== Adenylate kinase 3 (ADK-A), Oryza sativa [Q08479] ==

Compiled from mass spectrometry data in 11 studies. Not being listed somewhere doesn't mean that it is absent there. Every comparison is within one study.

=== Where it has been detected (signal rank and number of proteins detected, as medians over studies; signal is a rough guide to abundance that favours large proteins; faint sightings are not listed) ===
* cultured cells [#440 of 1900 (1 study)]
* seedling [#1100 of 4200 (1 study)]
* shoot (Oryza sativa with Rhizoctonia solani) [#1400 of 4300 (1 study)]
* leaf (Oryza sativa with Magnaporthe oryzae) [#1100 of 2300 (1 study)]
* seed [#1800 of 6000 (1 study)]
* anther [#980 of 1700 (1 study)]
* shoot [#1600 of 4300 (1 study)]
* leaf [#2100 of 6800 (6 studies, 580 to 5700)]

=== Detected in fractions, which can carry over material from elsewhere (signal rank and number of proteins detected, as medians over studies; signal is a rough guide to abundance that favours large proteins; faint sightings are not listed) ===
* mature grain, starch granules [#330 of 1200 (1 study)]
* shoot, extracellular vesicles (Oryza sativa with Rhizoctonia solani) [#820 of 3300 (1 study)]

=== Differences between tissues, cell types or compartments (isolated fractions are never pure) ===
* Oryza sativa | seed vs leaf | 2.8-fold higher (n=3)